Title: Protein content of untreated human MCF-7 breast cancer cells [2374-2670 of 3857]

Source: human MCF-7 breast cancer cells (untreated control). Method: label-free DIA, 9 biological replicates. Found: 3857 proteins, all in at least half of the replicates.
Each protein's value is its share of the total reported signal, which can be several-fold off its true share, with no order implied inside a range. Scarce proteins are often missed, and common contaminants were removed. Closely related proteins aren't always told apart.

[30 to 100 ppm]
ATP-binding cassette sub-family C member 5 (ABCC5); Palmitoyl-protein thioesterase ABHD10, mitochondrial (ABHD10); Phosphatidylserine lipase ABHD16A (ABHD16A); BRISC complex subunit Abraxas 2 (ABRAXAS2); Medium-chain specific acyl-CoA dehydrogenase, mitochondrial (ACADM); Acyl-CoA-binding domain-containing protein 5 (ACBD5); Activity-dependent neuroprotector homeobox protein (ADNP); Adenylosuccinate lyase (ADSL); Aldehyde dehydrogenase family 16 member A1 (ALDH16A1); Succinate-semialdehyde dehydrogenase, mitochondrial (ALDH5A1).
N-acetylglucosamine-6-phosphate deacetylase (AMDHD2); AMP deaminase 2 (AMPD2); Ankyrin-3 (ANK3); Annexin A1 (ANXA1); Apolipoprotein L2 (APOL2); Arginine and glutamate-rich protein 1 (ARGLU1); Rho guanine nucleotide exchange factor 16 (ARHGEF16); Actin-related protein 2/3 complex subunit 5-like protein (ARPC5L); Atlastin-2 (ATL2); Ataxin-3 (ATXN3).
BAG family molecular chaperone regulator 1 (BAG1); BCAS3 microtubule associated cell migration factor (BCAS3); BRCA2 and CDKN1A-interacting protein (BCCIP); Polycomb complex protein BMI-1 (BMI1); Biorientation of chromosomes in cell division protein 1 (BOD1); Ribosome biogenesis protein BRX1 homolog (BRIX1); BRO1 domain-containing protein BROX (BROX); Coiled-coil domain-containing protein 43 (CCDC43); G2/mitotic-specific cyclin-B1 (CCNB1); Cdc42 effector protein 4 (CDC42EP4).
Cell division cycle 5-like protein (CDC5L); Cyclin-dependent kinase 4 (CDK4); Cyclin-dependent kinase 5 (CDK5); CCAAT/enhancer-binding protein zeta (CEBPZ); Centrin-2 (CETN2); Protein Churchill (CHURC1); Chloride channel CLIC-like protein 1 (CLCC1); Mitochondrial disaggregase (CLPB); ATP-dependent Clp protease proteolytic subunit, mitochondrial (CLPP); 2',3'-cyclic-nucleotide 3'-phosphodiesterase (CNP).
Cytochrome c oxidase assembly factor 4 homolog, mitochondrial (COA4); Cytochrome c oxidase assembly factor 6 homolog (COA6); Cytochrome c oxidase assembly protein COX20, mitochondrial (COX20); Cleavage and polyadenylation specificity factor subunit 1 (CPSF1); Cleavage and polyadenylation specificity factor subunit 2 (CPSF2); Carnitine O-palmitoyltransferase 2, mitochondrial (CPT2); Cyclic AMP-responsive element-binding protein 1 (CREB1); CTP synthase 2 (CTPS2); Death-associated protein 1 (DAP); DDB1- and CUL4-associated factor 7 (DCAF7).
Deoxycytidine kinase (DCK); Dynactin subunit 4 (DCTN4); Protein DDI1 homolog 2 (DDI2); ATP-dependent RNA helicase DDX18 (DDX18); Probable ATP-dependent RNA helicase DDX41 (DDX41); ATP-dependent RNA helicase DDX50 (DDX50); Pre-mRNA-splicing factor ATP-dependent RNA helicase DHX16 (DHX16); ATP-dependent RNA helicase DHX29 (DHX29); ATP-dependent DNA/RNA helicase DHX36 (DHX36); Disco-interacting protein 2 homolog B (DIP2B).
DnaJ homolog subfamily B member 12 (DNAJB12); DnaJ homolog subfamily C member 1 (DNAJC1); DNL-type zinc finger protein (DNLZ); Protein Dr1 (DR1); Thymidylate kinase (DTYMK); Eukaryotic elongation factor 2 kinase (EEF2K); Translation initiation factor eIF2B subunit delta (EIF2B4); Translation initiation factor eIF2B subunit epsilon (EIF2B5); Eukaryotic initiation factor 4A-II (EIF4A2); Endoplasmic reticulum-Golgi intermediate compartment protein 3 (ERGIC3).
Endoplasmic reticulum metallopeptidase 1 (ERMP1); Exocyst complex component 2 (EXOC2); Exocyst complex component 8 (EXOC8); Exosome complex component RRP45 (EXOSC9); Protein FAM177A1 (FAM177A1); Protein FAM83B (FAM83B); Protein FAM91A1 (FAM91A1); Fanconi anemia group I protein (FANCI); F-box/LRR-repeat protein 18 (FBXL18); FHF complex subunit HOOK interacting protein 2A (FHIP2A).
FH1/FH2 domain-containing protein 1 (FHOD1); Peptidyl-prolyl cis-trans isomerase FKBP10 (FKBP10); Flotillin-2 (FLOT2); Ferritin light chain (FTL); Ras GTPase-activating protein-binding protein 2 (G3BP2); Large ribosomal subunit protein mL64 (GADD45GIP1); Cyclin-G-associated kinase (GAK); N-acetylgalactosamine-6-sulfatase (GALNS); Polypeptide N-acetylgalactosaminyltransferase 2 (GALNT2); Transcriptional repressor p66-alpha (GATAD2A).
Glutaryl-CoA dehydrogenase, mitochondrial (GCDH); Glutamate--cysteine ligase catalytic subunit (GCLC); Gamma-glutamyl hydrolase (GGH); Glutaminase kidney isoform, mitochondrial (GLS); Glycolipid transfer protein (GLTP); Golgin subfamily A member 2 (GOLGA2); Golgin subfamily B member 1 (GOLGB1); EKC/KEOPS complex subunit GON7 (GON7); General transcription factor IIF subunit 1 (GTF2F1); General transcription factor 3C polypeptide 5 (GTF3C5).
Histone H2AX (H2AX); Hepatoma-derived growth factor-related protein 2 (HDGFL2); Haloacid dehalogenase-like hydrolase domain-containing protein 3 (HDHD3); Probable E3 ubiquitin-protein ligase HERC4 (HERC4); Hexokinase-2 (HK2); Helicase-like transcription factor (HLTF); Hippocalcin-like protein 1 (HPCAL1); Very-long-chain 3-oxoacyl-CoA reductase (HSD17B12); Hydroxysteroid dehydrogenase-like protein 2 (HSDL2); Heat shock-related 70 kDa protein 2 (HSPA2).
Interferon-induced helicase C domain-containing protein 1 (IFIH1); Interferon-induced protein with tetratricopeptide repeats 5 (IFIT5); Insulin-like growth factor 1 receptor (IGF1R); Scaffold protein ILK (ILK); Importin-9 (IPO9); Probable E3 ubiquitin-protein ligase IRF2BPL (IRF2BPL); Interferon regulatory factor 9 (IRF9); Iron-sulfur cluster assembly 2 homolog, mitochondrial (ISCA2); Integrin alpha-3 (ITGA3); Integrin beta-5 (ITGB5).
Inosine triphosphate pyrophosphatase (ITPA); Kinesin-like protein KIF2A (KIF2A); Kelch domain-containing protein 4 (KLHDC4); EKC/KEOPS complex subunit LAGE3 (LAGE3); Glutathione S-transferase LANCL1 (LANCL1); LanC-like protein 2 (LANCL2); Ribosomal biogenesis protein LAS1L (LAS1L); LEM domain-containing protein 2 (LEMD2); DNA ligase 1 (LIG1); VIP36-like protein (LMAN2L).
Lysophospholipid acyltransferase 5 (LPCAT3); Protein LRATD2 (LRATD2); Large subunit GTPase 1 homolog (LSG1); Cell growth-regulating nucleolar protein (LYAR); Protein LZIC (LZIC); Myc-associated zinc finger protein (MAZ); Methylcrotonoyl-CoA carboxylase subunit alpha, mitochondrial (MCCC1); Mini-chromosome maintenance complex-binding protein (MCMBP); MTOR-associated protein MEAK7 (MEAK7); tRNA (guanine-N(7)-)-methyltransferase (METTL1).
Mannose-6-phosphate isomerase (MPI); Methylthioribose-1-phosphate isomerase (MRI1); Large ribosomal subunit protein uL2m (MRPL2); Large ribosomal subunit protein mL39 (MRPL39); Large ribosomal subunit protein mL45 (MRPL45); Small ribosomal subunit protein uS11m (MRPS11); Small ribosomal subunit protein uS14m (MRPS14); Small ribosomal subunit protein uS15m (MRPS15); Small ribosomal subunit protein mS31 (MRPS31); ATP synthase F(0) complex subunit 8 (MT-ATP8).
Metaxin-2 (MTX2); BOS complex subunit NCLN (NCLN); NADH dehydrogenase [ubiquinone] flavoprotein 3, mitochondrial (NDUFV3); E3 ubiquitin-protein ligase NEDD4 (NEDD4); Negative elongation factor C/D (NELFCD); Negative elongation factor E (NELFE); Ribosome quality control complex subunit NEMF (NEMF); Na(+)/H(+) exchange regulatory cofactor NHE-RF2 (NHERF2); NHL repeat-containing protein 2 (NHLRC2); Nucleolar protein 9 (NOP9).
Ribosome biogenesis protein NSA2 homolog (NSA2); Cytosolic 5'-nucleotidase 3A (NT5C3A); Cancer-related nucleoside-triphosphatase (NTPCR); Cytosolic Fe-S cluster assembly factor NUBP1 (NUBP1); NudC domain-containing protein 3 (NUDCD3); Tudor-interacting repair regulator protein (NUDT16L1); Nuclear pore complex protein Nup214 (NUP214); Nucleoporin p54 (NUP54); Nuclear pore complex protein Nup85 (NUP85); Nuclear pore complex protein Nup98-Nup96 (NUP98).
OCIA domain-containing protein 2 (OCIAD2); Oxysterol-binding protein-related protein 9 (OSBPL9); P2X purinoceptor 4 (P2RX4); Phosphofurin acidic cluster sorting protein 1 (PACS1); Protein kinase C and casein kinase substrate in neurons protein 2 (PACSIN2); RNA polymerase II-associated factor 1 homolog (PAF1); Platelet-activating factor acetylhydrolase IB subunit alpha2 (PAFAH1B2); Protein mono-ADP-ribosyltransferase PARP9 (PARP9); Protein PAXX (PAXX); Programmed cell death protein 2-like (PDCD2L).
Programmed cell death protein 4 (PDCD4); 2',5'-phosphodiesterase 12 (PDE12); Sister chromatid cohesion protein PDS5 homolog A (PDS5A); Protein pelota homolog (PELO); Xaa-Pro dipeptidase (PEPD); Phosphoribosylformylglycinamidine synthase (PFAS); Phosphoacetylglucosamine mutase (PGM3); Phosphorylated adapter RNA export protein (PHAX); Phospholipase A-2-activating protein (PLAA); 1-phosphatidylinositol 4,5-bisphosphate phosphodiesterase gamma-1 (PLCG1).
Pleckstrin homology domain-containing family F member 2 (PLEKHF2); Pyridoxal phosphate homeostasis protein (PLPBP); Phospholipid phosphatase 2 (PLPP2); Plastin-3 (PLS3); DNA polymerase alpha subunit B (POLA2); DNA-directed RNA polymerase I subunit RPA34 (POLR1G); DNA-directed RNA polymerase II subunit RPB2 (POLR2B); Serum paraoxonase/arylesterase 2 (PON2); Protein phosphatase methylesterase 1 (PPME1); Protein phosphatase 1 regulatory subunit 3D (PPP1R3D).
Nuclear inhibitor of protein phosphatase 1 (PPP1R8); Serine/threonine-protein phosphatase 2A catalytic subunit beta isoform (PPP2CB); Prolyl endopeptidase-like (PREPL); 5'-AMP-activated protein kinase catalytic subunit alpha-1 (PRKAA1); Protein kinase C delta type (PRKCD); Protein arginine N-methyltransferase 6 (PRMT6); Pre-mRNA-splicing factor 38A (PRPF38A); Pumilio homolog 1 (PUM1); Rab GTPase-activating protein 1 (RABGAP1); Geranylgeranyl transferase type-2 subunit alpha (RABGGTA).
Ras-related protein Rap-2c (RAP2C); Ribonucleoprotein PTB-binding 1 (RAVER1); RNA-binding motif, single-stranded-interacting protein 1 (RBMS1); Proto-oncogene c-Rel (REL); Antiviral innate immune response receptor RIG-I (RIGI); E3 ubiquitin-protein ligase RNF213 (RNF213); RNA polymerase II-associated protein 3 (RPAP3); Ribosome production factor 2 homolog (RPF2); RNA polymerase-associated protein RTF1 homolog (RTF1); Secretory carrier-associated membrane protein 2 (SCAMP2).
Retinoid-inducible serine carboxypeptidase (SCPEP1); Succinate dehydrogenase [ubiquinone] iron-sulfur subunit, mitochondrial (SDHB); Serine dehydratase-like (SDSL); Nucleoporin SEH1 (SEH1L); Protein sel-1 homolog 1 (SEL1L); Thioredoxin reductase-like selenoprotein T (SELENOT); Serine incorporator 1 (SERINC1); Histone-lysine N-methyltransferase SETD7 (SETD7); Seizure 6-like protein 2 (SEZ6L2); Paired amphipathic helix protein Sin3a (SIN3A).
Mitochondrial ornithine transporter 1 (SLC25A15); Mitochondrial basic amino acids transporter (SLC25A29); Acetyl-coenzyme A transporter 1 (SLC33A1); Zinc transporter ZIP11 (SLC39A11); SWI/SNF-related matrix-associated actin-dependent regulator of chromatin subfamily E member 1 (SMARCE1); Survival motor neuron protein (SMN1); SNARE-associated protein Snapin (SNAPIN); Beta-2-syntrophin (SNTB2); Sorting nexin-27 (SNX27); Protein SON (SON).
Kunitz-type protease inhibitor 1 (SPINT1); 28S rRNA (uridine-N(3))-methyltransferase (SPOUT1); Proto-oncogene tyrosine-protein kinase Src (SRC); Signal recognition particle receptor subunit alpha (SRPRA); Microtubule nucleation factor SSNA1 (SSNA1); FACT complex subunit SSRP1 (SSRP1); Cohesin subunit SA-1 (STAG1); Signal transducer and activator of transcription 2 (STAT2); Syntaxin-3 (STX3); Syntaxin-5 (STX5).
Syntaxin-binding protein 3 (STXBP3); E3 ubiquitin-protein ligase synoviolin (SYVN1); Transforming acidic coiled-coil-containing protein 1 (TACC1); Transforming acidic coiled-coil-containing protein 3 (TACC3); TATA-binding protein-associated factor 2N (TAF15); Serine/threonine-protein kinase TAO3 (TAOK3); Serine/threonine-protein kinase TBK1 (TBK1); TRPM8 channel-associated factor 1 (TCAF1); Transcription elongation factor A protein-like 3 (TCEAL3); Ribosome quality control complex subunit TCF25 (TCF25).
Trans-Golgi network integral membrane protein 2 (TGOLN2); tRNA (guanine(6)-N(2))-methyltransferase THUMP3 (THUMPD3); Transducin-like enhancer protein 3 (TLE3); Translation machinery-associated protein 16 (TMA16); Transmembrane protein 106B (TMEM106B); Transmembrane protein 126A (TMEM126A); Transmembrane protein 192 (TMEM192); Transmembrane protein 65 (TMEM65); TOM1-like protein 1 (TOM1L1); Trophoblast glycoprotein (TPBG).
Trafficking protein particle complex subunit 2-like protein (TRAPPC2L); Thyroid receptor-interacting protein 11 (TRIP11); Pre-rRNA-processing protein TSR1 homolog (TSR1); Tetratricopeptide repeat protein 4 (TTC4); Tubulin gamma-1 chain (TUBG1); Twinfilin-2 (TWF2); Thioredoxin-like protein 4A (TXNL4A); Ubiquitin-conjugating enzyme E2 G2 (UBE2G2); Ubiquitin-conjugating enzyme E2 Q1 (UBE2Q1); Ubiquitin-conjugating enzyme E2 R2 (UBE2R2).
Ubiquitin-conjugating enzyme E2 S (UBE2S); Ubiquitin conjugation factor E4 A (UBE4A); Uridine-cytidine kinase 2 (UCK2); Protein unc-13 homolog D (UNC13D); Ubiquitin carboxyl-terminal hydrolase 8 (USP8); U3 small nucleolar RNA-associated protein 14 homolog A (UTP14A); Vang-like protein 1 (VANGL1); Vacuolar protein sorting-associated protein 33B (VPS33B); Vacuolar protein sorting-associated protein 37C (VPS37C); Putative WAS protein family homolog 3 (WASH3P/WASH2P).
WASH complex subunit 4 (WASHC4); WASH complex subunit 5 (WASHC5); Actin nucleation-promoting factor WASL (WASL); WD repeat domain phosphoinositide-interacting protein 2 (WIPI2); Transcriptional coactivator YAP1 (YAP1); Protein YIPF3 (YIPF3); ATP-dependent zinc metalloprotease YME1L1 (YME1L1).